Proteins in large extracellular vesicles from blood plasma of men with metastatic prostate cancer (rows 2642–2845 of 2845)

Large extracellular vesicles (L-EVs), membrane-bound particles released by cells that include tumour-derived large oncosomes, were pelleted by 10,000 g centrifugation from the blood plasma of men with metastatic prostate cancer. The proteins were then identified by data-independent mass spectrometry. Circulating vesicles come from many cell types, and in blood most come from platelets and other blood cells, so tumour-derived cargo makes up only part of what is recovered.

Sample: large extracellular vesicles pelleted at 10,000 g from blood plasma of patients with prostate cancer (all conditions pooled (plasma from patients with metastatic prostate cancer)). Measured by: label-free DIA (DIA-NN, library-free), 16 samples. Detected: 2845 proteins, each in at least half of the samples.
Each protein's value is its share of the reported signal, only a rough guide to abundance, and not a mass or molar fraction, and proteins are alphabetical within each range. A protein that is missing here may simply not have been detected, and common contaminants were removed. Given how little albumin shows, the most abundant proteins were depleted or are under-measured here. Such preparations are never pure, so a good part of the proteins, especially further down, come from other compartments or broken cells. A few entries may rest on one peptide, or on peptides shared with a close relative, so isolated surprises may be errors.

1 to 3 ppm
Alkaline ceramidase 3 (ACER3): known location: endoplasmic reticulum and Golgi; Cytoplasmic aconitate hydratase (ACO1): known location: cytoplasm and cytosol; AFG1-like ATPase (AFG1L): known location: mitochondrion; Aminoacyl tRNA synthase complex-interacting multifunctional protein 1 (AIMP1): known location: nucleus and cytoplasm; Aminoacyl tRNA synthase complex-interacting multifunctional protein 2 (AIMP2): known location: cytoplasm and cytosol; Mitochondrial 10-formyltetrahydrofolate dehydrogenase (ALDH1L2): known location: mitochondrion; Dol-P-Man:Man(7)GlcNAc(2)-PP-Dol alpha-1,6-mannosyltransferase (ALG12): known location: endoplasmic reticulum; Ankyrin repeat and SAM domain-containing protein 1A (ANKS1A): known location: cytoplasm and cell projection; Probable bifunctional dTTP/UTP pyrophosphatase/methyltransferase protein (ASMTL); Ubiquitin-like modifier-activating enzyme ATG7 (ATG7): known location: cytoplasm and preautophagosomal structure; Copper-transporting ATPase 1 (ATP7A): known location: Golgi and cell membrane; Brain acid soluble protein 1 (BASP1): known location: cell membrane and cell projection; Biotinidase (BTD): known location: secreted and extracellular space; Ester hydrolase C11orf54 (C11orf54): known location: nucleus and cytoplasm; Complement C1r subcomponent-like protein (C1RL): known location: secreted; Uncharacterized protein C6orf136 (C6orf136); F-actin-uncapping protein LRRC16A (CARMIL1): known location: cytoplasm and cytoskeleton; E3 ubiquitin-protein ligase CBL (CBL): known location: cytoplasm and cell membrane; Coiled-coil domain-containing protein 22 (CCDC22): known location: endosome and cytoplasm; Coiled-coil domain-containing protein 6 (CCDC6): known location: cytoplasm and cytoskeleton; Metal transporter CNNM3 (CNNM3): known location: cell membrane.
Cochlin (COCH): known location: secreted and extracellular space; Conserved oligomeric Golgi complex subunit 4 (COG4): known location: cytoplasm and cytosol; Conserved oligomeric Golgi complex subunit 5 (COG5): known location: cytoplasm and cytosol; COMM domain-containing protein 10 (COMMD10): known location: cytoplasm and nucleus; Coenzyme Q-binding protein COQ10 homolog B, mitochondrial (COQ10B): known location: mitochondrion; Ubiquinone biosynthesis protein COQ9, mitochondrial (COQ9): known location: mitochondrion; Exportin-2 (CSE1L): known location: cytoplasm and nucleus; Protein CASP (CUX1): known location: Golgi; Cytochrome P450 2S1 (CYP2S1): known location: endoplasmic reticulum and microsome membrane; Small ribosomal subunit protein mS29 (DAP3): known location: mitochondrion; DDB1- and CUL4-associated factor 7 (DCAF7): known location: cytoplasm and nucleus; DENN domain-containing protein 4C (DENND4C): known location: cytoplasmic vesicle membrane and cell membrane; Dehydrogenase/reductase SDR family member 13 (DHRS13): known location: secreted; Dipeptidyl peptidase 3 (DPP3): known location: cytoplasm and cytosol; Dihydropyrimidine dehydrogenase [NADP(+)] (DPYD): known location: cytoplasm; Eukaryotic translation elongation factor 1 epsilon-1 (EEF1E1): known location: cytoplasm and cytosol; EH domain-binding protein 1-like protein 1 (EHBP1L1): known location: endosome; Eukaryotic translation initiation factor 3 subunit L (EIF3L): known location: cytoplasm; Eukaryotic translation initiation factor 4B (EIF4B); Eukaryotic translation initiation factor 4 gamma 2 (EIF4G2); Proteinase-activated receptor 1 (F2R): known location: cell membrane.
Fatty acid-binding protein 5 (FABP5): known location: cytoplasm and nucleus; Protein NOXP20 (FAM114A1): known location: cytoplasm; Protein FAM210B, mitochondrial (FAM210B): known location: mitochondrion; Phenylalanine--tRNA ligase, mitochondrial (FARS2): known location: mitochondrion; Phenylalanine--tRNA ligase alpha subunit (FARSA): known location: cytoplasm; FHF complex subunit HOOK interacting protein 2A (FHIP2A); Polypeptide N-acetylgalactosaminyltransferase 4 (GALNT4): known location: Golgi; Lysosomal acid glucosylceramidase (GBA1): known location: lysosome; Gap junction alpha-4 protein (GJA4): known location: cell membrane and cell junction; Golgi phosphoprotein 3 (GOLPH3): known location: Golgi and mitochondrion; Integral membrane protein GPR180 (GPR180): known location: membrane; G-rich sequence factor 1 (GRSF1): known location: mitochondrion and cytoplasm; Glutathione S-transferase Mu 1 (GSTM1): known location: cytoplasm; Immunoglobulin lambda constant 2 (IGLC2/IGLC3): known location: secreted and cell membrane; Immunoglobulin lambda variable 5-45 (IGLV5-45): known location: secreted and cell membrane; Immunoglobulin superfamily member 8 (IGSF8): known location: cell membrane; Inositol-trisphosphate 3-kinase B (ITPKB): known location: cytoplasm and cytoskeleton; Voltage-gated potassium channel subunit beta-2 (KCNAB2): known location: cytoplasm and membrane; Intermediate conductance calcium-activated potassium channel protein 4 (KCNN4): known location: cell membrane and cell projection; Kinesin-like protein KIF13B (KIF13B): known location: cytoplasm and cytoskeleton; Neutrophil gelatinase-associated lipocalin (LCN2): known location: secreted and cytoplasmic granule lumen.
Lysophospholipid acyltransferase LPCAT4 (LPCAT4): known location: endoplasmic reticulum; Lipoma-preferred partner (LPP): known location: nucleus and cytoplasm; Leucine-rich repeat-containing protein 47 (LRRC47); Mitogen-activated protein kinase kinase kinase kinase 2 (MAP4K2): known location: cytoplasm and basolateral cell membrane; MTOR-associated protein MEAK7 (MEAK7): known location: membrane and cytoplasm; Matrix metalloproteinase-9 (MMP9): known location: secreted and extracellular space; Motile sperm domain-containing protein 3 (MOSPD3): known location: membrane; Large ribosomal subunit protein uL11m (MRPL11): known location: mitochondrion; Large ribosomal subunit protein bL28m (MRPL28): known location: mitochondrion; Small ribosomal subunit protein mS40 (MRPS18B): known location: mitochondrion; Small ribosomal subunit protein uS2m (MRPS2): known location: mitochondrion; Magnesium transporter MRS2 homolog, mitochondrial (MRS2): known location: mitochondrion; Cytochrome b (MT-CYB): known location: mitochondrion; N-acetyl-D-glucosamine kinase (NAGK); Ubiquitin-like protein NEDD8 (NEDD8): known location: nucleus; Nuclear migration protein nudC (NUDC): known location: cytoplasm and cytoskeleton; Protein odr-4 homolog (ODR4): known location: membrane; Oligophrenin-1 (OPHN1): known location: postsynapse and presynapse; Plasmanylethanolamine desaturase 1 (PEDS1): known location: endoplasmic reticulum; CDP-diacylglycerol--glycerol-3-phosphate 3-phosphatidyltransferase, mitochondrial (PGS1): known location: mitochondrion; GPI-anchor transamidase component PIGS (PIGS): known location: endoplasmic reticulum.
Phosphatidylinositol 4-phosphate 5-kinase type-1 gamma (PIP5K1C): known location: cell membrane and endomembrane system; Serine/threonine-protein kinase N1 (PKN1): known location: cytoplasm and nucleus; Plakophilin-2 (PKP2): known location: nucleus and cell junction; Plastin-3 (PLS3): known location: cytoplasm; Serine/threonine-protein phosphatase 6 regulatory subunit 1 (PPP6R1): known location: cytoplasm; Serine/threonine-protein phosphatase 6 regulatory subunit 3 (PPP6R3): known location: cytoplasm and nucleus; Protein phosphatase PTC7 homolog (PPTC7): known location: mitochondrion; Prostamide/prostaglandin F synthase (PRXL2B): known location: cytoplasm and cytosol; Presenilin-2 (PSEN2): known location: endoplasmic reticulum and Golgi; Proteasome subunit beta type-9 (PSMB9): known location: cytoplasm and nucleus; Polypyrimidine tract-binding protein 2 (PTBP2): known location: nucleus; Ras-related protein Rab-12 (RAB12): known location: recycling endosome membrane and lysosome; Rab-like protein 6 (RABL6): known location: cytoplasm and nucleus; UV excision repair protein RAD23 homolog B (RAD23B): known location: nucleus and cytoplasm; Probable arginine--tRNA ligase, mitochondrial (RARS2): known location: mitochondrion; RanBP-type and C3HC4-type zinc finger-containing protein 1 (RBCK1); Receptor expression-enhancing protein 6 (REEP6): known location: endoplasmic reticulum and cytoplasmic vesicle; Reelin (RELN): known location: secreted and extracellular space; Regulator of G-protein signaling 6 (RGS6): known location: cytoplasm and cytosol; Rho-related GTP-binding protein RhoB (RHOB): known location: late endosome membrane and cell membrane; Rab-interacting lysosomal protein (RILP): known location: late endosome membrane and lysosome.
RAD50-interacting protein 1 (RINT1): known location: cytoplasm and endoplasmic reticulum; Ribonuclease T2 (RNASET2): known location: secreted and lysosome; E3 ubiquitin-protein ligase RNF213 (RNF213): known location: cytoplasm and cytosol; Large ribosomal subunit protein eL18 (RPL18): known location: cytoplasm and cytosol; Small ribosomal subunit protein eS4, X isoform (RPS4X): known location: cytoplasm and nucleus; Small ribosomal subunit protein eS7 (RPS7): known location: cytoplasm and cytoskeleton; Small ribosomal subunit protein eS8 (RPS8): known location: cytoplasm and membrane; RING finger and SPRY domain-containing protein 1 (RSPRY1): known location: secreted; RNA 3'-terminal phosphate cyclase (RTCA): known location: nucleus and nucleoplasm; Succinate dehydrogenase [ubiquinone] cytochrome b small subunit, mitochondrial (SDHD): known location: mitochondrion; SEC14-like protein 5 (SEC14L5); SEC14 domain and spectrin repeat-containing protein 1 (SESTD1); Small glutamine-rich tetratricopeptide repeat-containing protein alpha (SGTA): known location: cytoplasm and nucleus; Endophilin-B1 (SH3GLB1): known location: cytoplasm and Golgi; Endophilin-B2 (SH3GLB2): known location: cytoplasm; Superkiller complex protein 2 (SKIC2): known location: nucleus and cytoplasm; High affinity cationic amino acid transporter 1 (SLC7A1): known location: cell membrane; Vacuolar-sorting protein SNF8 (SNF8): known location: cytoplasm and endosome membrane; Sorting nexin-9 (SNX9): known location: cytoplasmic vesicle membrane and cell membrane; Mitochondrial inner membrane m-AAA protease component paraplegin (SPG7): known location: mitochondrion; TBC1 domain family member 10B (TBC1D10B): known location: cytoplasm and cell membrane.
TBC1 domain family member 23 (TBC1D23): known location: Golgi and cytoplasmic vesicle; TBC1 domain family member 9B (TBC1D9B): known location: membrane; Tubulin-specific chaperone D (TBCD): known location: cell junction and tight junction; Serine/threonine-protein kinase TBK1 (TBK1): known location: cytoplasm; Tyrosine-protein kinase Tec (TEC): known location: cytoplasm and cell membrane; Acyl-coenzyme A thioesterase THEM4 (THEM4): known location: cell membrane and cell projection; Mitochondrial import inner membrane translocase subunit Tim17-B (TIMM17B): known location: mitochondrion; Mitochondrial import inner membrane translocase subunit Tim29 (TIMM29): known location: mitochondrion; Triokinase/FMN cyclase (TKFC); Transmembrane channel-like protein 6 (TMC6): known location: endoplasmic reticulum and Golgi; Transmembrane protein 14A (TMEM14A): known location: mitochondrion and endoplasmic reticulum; Transmembrane protein 87A (TMEM87A): known location: cell membrane and Golgi; Transportin-2 (TNPO2): known location: cytoplasm and nucleus; Transportin-3 (TNPO3): known location: nucleus and cytoplasm; Tumor protein D54 (TPD52L2); Trafficking protein particle complex subunit 2 (TRAPPC2/TRAPPC2B): known location: cytoplasm and perinuclear region; E3 ubiquitin-protein ligase TRIM13 (TRIM13): known location: endoplasmic reticulum; E3 ubiquitin-protein ligase TRIM4 (TRIM4): known location: cytoplasm; CCA tRNA nucleotidyltransferase 1, mitochondrial (TRNT1): known location: mitochondrion and cytoplasm; TSC22 domain family protein 3 (TSC22D3): known location: cytoplasm and nucleus; Tetratricopeptide repeat protein 27 (TTC27).
NEDD8-activating enzyme E1 catalytic subunit (UBA3); Ubiquitin-conjugating enzyme E2 K (UBE2K): known location: cytoplasm; Ubiquitin-fold modifier-conjugating enzyme 1 (UFC1); Uridine 5'-monophosphate synthase (UMPS); Prefoldin subunit 3 (VBP1): known location: cytoplasm and nucleus; Deubiquitinating protein VCPIP1 (VCPIP1): known location: nucleus and cytoplasm; Vacuolar ATPase assembly protein VMA22 (VMA22): known location: endosome and lysosome; VPS35 endosomal protein-sorting factor-like (VPS35L): known location: membrane and endosome; Vacuolar protein-sorting-associated protein 36 (VPS36): known location: cytoplasm and endosome; WASH complex subunit 4 (WASHC4): known location: early endosome; WD repeat-containing protein 91 (WDR91): known location: early endosome membrane and late endosome membrane; Solute carrier family 53 member 1 (XPR1): known location: cell membrane; Y-box-binding protein 1 (YBX1): known location: cytoplasm and nucleus; Palmitoyltransferase ZDHHC21 (ZDHHC21): known location: Golgi and cell membrane.

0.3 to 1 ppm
Rho GTPase-activating protein 21 (ARHGAP21): known location: Golgi and cell junction; Rho GTPase-activating protein 4 (ARHGAP4): known location: cytoplasm; Complement factor D (CFD): known location: secreted; Catenin beta-1 (CTNNB1): known location: cytoplasm and nucleus; Proteasome adapter and scaffold protein ECM29 (ECPAS): known location: endoplasmic reticulum and endosome; Translation initiation factor eIF2B subunit delta (EIF2B4): known location: cytoplasm and cytosol; Exocyst complex component 7 (EXOC7): known location: cytoplasm and cytosol; Ficolin-3 (FCN3): known location: secreted; Plasma alpha-L-fucosidase (FUCA2): known location: secreted; RNA-binding protein FXR1 (FXR1): known location: cytoplasm and cytoplasmic ribonucleoprotein granule; Glycosylated lysosomal membrane protein (GLMP): known location: lysosome.
Glutathione S-transferase Mu 2 (GSTM2): known location: cytoplasm; tRNA-queuosine alpha-mannosyltransferase (GTDC1): known location: cytoplasm and nucleus; 3-keto-steroid reductase/17-beta-hydroxysteroid dehydrogenase 7 (HSD17B7): known location: endoplasmic reticulum; Phosphatidylinositol 3,4,5-trisphosphate 5-phosphatase 1 (INPP5D): known location: cytoplasm and cell membrane; Linker for activation of T-cells family member 1 (LAT): known location: cell membrane; Leucine-zipper-like transcriptional regulator 1 (LZTR1): known location: endomembrane system and recycling endosome; Small ribosomal subunit protein mS35 (MRPS35): known location: mitochondrion; Phosphoribosylformylglycinamidine synthase (PFAS): known location: cytoplasm; Phosphatidylinositol N-acetylglucosaminyltransferase subunit Q (PIGQ): known location: membrane; Protein phosphatase 1 regulatory subunit 14A (PPP1R14A): known location: cytoplasm; Protein phosphatase 1 regulatory subunit 7 (PPP1R7): known location: nucleus.
Phosphoribosyltransferase domain-containing protein 1 (PRTFDC1); Rab-3A-interacting protein (RAB3IP): known location: cytoplasm and nucleus; Rab GTPase-binding effector protein 1 (RABEP1): known location: cytoplasm and early endosome; Large ribosomal subunit protein uL30 (RPL7): known location: cytoplasm; SCY1-like protein 2 (SCYL2): known location: cytoplasmic vesicle and clathrin-coated vesicle; Protein transport protein Sec24B (SEC24B): known location: cytoplasmic vesicle and copii-coated vesicle membrane; SHC-transforming protein 1 (SHC1): known location: cytoplasm and cell junction; Peroxisomal membrane protein PMP34 (SLC25A17): known location: cytoplasm and peroxisome; Syntaxin-17 (STX17): known location: endoplasmic reticulum and smooth endoplasmic reticulum membrane; Protein TEX261 (TEX261): known location: membrane; Mitochondrial import inner membrane translocase subunit Tim23 (TIMM23): known location: mitochondrion.
Transmembrane protein 101 (TMEM101): known location: membrane; Thioredoxin-related transmembrane protein 2 (TMX2): known location: endoplasmic reticulum and mitochondrion; Trafficking protein particle complex subunit 9 (TRAPPC9): known location: Golgi and endoplasmic reticulum; Three-prime repair exonuclease 1 (TREX1): known location: nucleus and cytoplasm; Cdc42-interacting protein 4 (TRIP10): known location: cytoplasm and cytoskeleton; Vang-like protein 1 (VANGL1): known location: cell membrane.

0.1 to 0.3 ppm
ATP-binding cassette sub-family F member 1 (ABCF1): known location: cytoplasm and nucleus; Rho guanine nucleotide exchange factor 10 (ARHGEF10); Group XIIA secretory phospholipase A2 (PLA2G12A): known location: secreted and cytoplasm; Regulatory-associated protein of mTOR (RPTOR): known location: lysosome and cytoplasm.